Title: Ubinuclein-1 (Ubn1) in Mus musculus

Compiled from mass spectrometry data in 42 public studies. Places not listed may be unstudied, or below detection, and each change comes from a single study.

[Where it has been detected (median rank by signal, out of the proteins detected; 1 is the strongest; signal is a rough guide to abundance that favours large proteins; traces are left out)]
- B cells: no. 2700 of 7500 (1 study)
- T cells: no. 2400 of 6100 (1 study)
- microglia: no. 2600 of 6000 (3 studies, 2000 to 4400)
- embryo head: no. 2900 of 7400 (1 study)
- bone marrow-derived macrophages: no. 3200 of 7100 (2 studies, 2000 to 4300)
- NIH-3T3 cells: no. 3000 of 5700 (1 study)
- MutuDC cells: no. 3600 of 6400 (1 study)
- CD4+ T cells: no. 3900 of 7200 (4 studies, 2900 to 5100)
- bone marrow inflammatory monocytes: no. 3800 of 6700 (1 study)
- podocytes: no. 4200 of 7400 (1 study)
- blood progenitor cells: no. 4500 of 8300 (1 study)
- spleen: no. 4300 of 7600 (2 studies, 3400 to 5200)
- Th2 cells: no. 4300 of 7200 (1 study)
- retina: no. 4400 of 7300 (1 study)
- Hepa 1-6 cells: no. 4700 of 7800 (1 study)
- CD8+ T cells: no. 4600 of 7200 (2 studies, 4300 to 5000)
- lymph node T cells: no. 4700 of 7000 (1 study)
- colon epithelial cells: no. 4900 of 7300 (2 studies, 4600 to 5200)
- ovary: no. 5200 of 7900 (1 study)
- primary neurons: no. 5600 of 9200 (1 study)
- glomeruli: no. 6400 of 9700 (1 study)

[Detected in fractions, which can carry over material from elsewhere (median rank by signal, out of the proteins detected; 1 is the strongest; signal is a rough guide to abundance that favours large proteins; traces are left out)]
- forebrain excitatory neurons, nucleus: no. 430 of 2100 (1 study)

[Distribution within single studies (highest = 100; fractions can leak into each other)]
- fractions of neural stem cells: nucleus 100, whole 19

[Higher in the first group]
- wild-type C. rodentium-attached cells (6 dpi) vs uninfected [EpCAM+ colonic epithelial cells sorted from distal colon of C57BL/6 mice]: 1.3x (n=3)
- CRM12 C. rodentium-attached cells (6 dpi) vs uninfected [EpCAM+ colonic epithelial cells sorted from distal colon of C57BL/6 mice]: 1.3x (n=3)
- wild-type Citrobacter rodentium infection vs uninfected [intestinal epithelial cells isolated from the colon of mice]: 1.4x (n=2)
- bleomycin-induced fibrosis at day 28 vs healthy day 0 [lung tissue of mice]: 1.8x (n=4)
- zygotene vs leptotene spermatocytes [sorted male germ cells from mouse testis]: 1.7x (n=3)

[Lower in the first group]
- activated vs naive [primary B cells from mouse lymph nodes]: 4.8x (n=3)
- TLR9 ligand added vs none, in Rock1 knockout B cells stimulated with anti-IgM and anti-CD40 [splenic CD23+ B cells from mice, purified and stimulated in vitro]: 1.3x (n=4)
- anti-IgM (40 h) vs naive [B cells purified from lymph nodes of adult C57BL/6 mice]: 2.4x (n=3)
- anti-IgM + anti-CD40 + IL-4 (40 h) vs naive [B cells purified from lymph nodes of adult C57BL/6 mice]: 2x (n=3)
- Compound 27 Elovl1 inhibitor (7 days) vs vehicle [membrane fraction of bone marrow cells from INR leukemic mice co-cultured with bone marrow endothelial cells]: quantified only in 7 d vehicle (n=3)
- CD3/CD28 activation for 24 h vs non-stimulated, empty vector [primary CD4+ T cells from mice transduced with an empty vector]: 1.9x (n=4)
- CD3/CD28 activation for 48 h vs non-stimulated, empty vector [primary CD4+ T cells from mice transduced with an empty vector]: 2x (n=4)
- 6-AN/Cys@ZIF-8 (24 h) vs untreated [mouse Hepa1-6 hepatoma cells]: 1.6x (n=4)
- osmotic stress (sucrose 450 mosm/L, 24 h) vs control medium, both Bpgm knockdown [mouse embryonic fibroblast (MEF) cells]: 2.5x (n=5)
- Ndufs4 knockout vs non-targeting control [allograft tumors of mouse melanoma cells grown in C57BL/6 mice]: 1.6x (n=4)
- APP NL-G-F knock-in vs wild type, 12 months old [CD11b-positive microglia isolated from cerebrum of mice]: 1.7x (n=3)

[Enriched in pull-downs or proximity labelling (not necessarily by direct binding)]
- Ubn1-AVI pull-down vs negative control pull-down [streptavidin pull-downs from nuclear lysates of mouse TNG-A embryonic stem cells expressing BirA]: quantified only in Ubn1 bait (n=3)
- Ubn2-AVI pull-down vs negative control pull-down [streptavidin pull-downs from nuclear lysates of mouse TNG-A embryonic stem cells expressing BirA]: quantified only in Ubn2 bait (n=3)
- anti-PER2 immunoprecipitation vs IgG control, wild-type extract [immunoprecipitates from liver nuclear extracts of mice]: 34x (n=2)
- anti-PER2 immunoprecipitation from wild-type vs Per1/2 knockout extract [immunoprecipitates from liver nuclear extracts of mice]: 3.1x (n=2)
- Zbtb2-AVI pull-down vs no-bait control pull-down [streptavidin pull-downs from nuclear lysates of mouse TNG-A embryonic stem cells lacking Zbtb2 and Zbtb25, with BirA]: quantified only in Zbtb2-AVI (n=3)

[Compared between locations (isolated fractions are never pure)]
- nucleus vs whole cell input [mouse neural stem cells]: 5.3x higher (n=4)

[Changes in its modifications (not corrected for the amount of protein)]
- S173 and/or S175 phosphorylation (Q4G0F8): JAK2 V617F vs wild-type JAK2, both untreated [mouse Ba/F3 pro-B cells expressing JAK2]: 1.5x lower (n=4)
- S173 and/or S175 phosphorylation (Q4G0F8): EPO vs untreated, wild-type JAK2 [mouse Ba/F3 pro-B cells expressing JAK2]: 1.9x lower (n=4)
- S173 and/or S175 phosphorylation (Q4G0F8): ruxolitinib and EPO vs EPO alone, wild-type JAK2 [mouse Ba/F3 pro-B cells expressing JAK2]: 1.9x higher (n=4)
- S493 phosphorylation (Q4G0F8): JAK2 V617F vs wild-type JAK2, both untreated [mouse Ba/F3 pro-B cells expressing JAK2]: 2.1x lower (n=4)
- S493 phosphorylation (Q4G0F8): EPO vs untreated, wild-type JAK2 [mouse Ba/F3 pro-B cells expressing JAK2]: 1.6x lower (n=4)
- S690 phosphorylation (Q4G0F8): JAK2 V617F vs wild-type JAK2, both untreated [mouse Ba/F3 pro-B cells expressing JAK2]: quantified only in WT untreated (n=4)
- S690 phosphorylation (Q4G0F8): EPO vs untreated, wild-type JAK2 [mouse Ba/F3 pro-B cells expressing JAK2]: quantified only in WT untreated (n=4)